Rattus norvegicus Inactive dipeptidyl peptidase 10 (Dpp10) [Q6Q629]

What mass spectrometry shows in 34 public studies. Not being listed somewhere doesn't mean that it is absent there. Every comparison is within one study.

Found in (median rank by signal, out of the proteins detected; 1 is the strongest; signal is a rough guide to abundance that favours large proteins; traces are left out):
  lateral septum; #280 of 3800 (1 study)
  frontal cortex; #480 of 5800 (2 studies, 410 to 550)
  medial amygdala; #630 of 4500 (1 study)
  nucleus accumbens; #780 of 5900 (2 studies, 570 to 1000)
  medial prefrontal cortex; #750 of 4500 (1 study)
  neocortex; #1000 of 3300 (1 study)
  hippocampus; #1200 of 4400 (9 studies, middle half 1200 to 1400)
  brain; #1300 of 3200 (9 studies, middle half 850 to 1400)
  cerebellar white matter; #2000 of 4900 (1 study)
  cerebellum molecular layer; #2100 of 5100 (1 study)
  spinal cord; #2700 of 6200 (3 studies, 1700 to 3100)
  cortical neurons; #2700 of 4700 (1 study)
  cerebral cortex; #2500 of 3900 (1 study)
  trigeminal ganglion; #3100 of 4800 (1 study)
  neurointermediate lobe of pituitary; #3800 of 7400 (2 studies, 3300 to 4400)

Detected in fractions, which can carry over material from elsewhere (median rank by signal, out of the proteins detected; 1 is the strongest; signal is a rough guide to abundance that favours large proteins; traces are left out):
  frontal cortex, synaptosomes; #240 of 6700 (1 study)
  brain, synaptic vesicles; #350 of 2300 (2 studies, 280 to 420)

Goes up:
  hippocampus of 8.5-month-old male rats | NHE6 knockout vs wild type | 1.4× (n=7)

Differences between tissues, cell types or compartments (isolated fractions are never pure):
  Rattus norvegicus brain | synaptic vesicle fraction vs synaptosome fraction | 2.7× higher (n=3)
  Rattus norvegicus | brain vs liver | quantified only in brain (n=3)
  Rattus norvegicus | liver vs brain | quantified only in brain (n=8, technical repeats)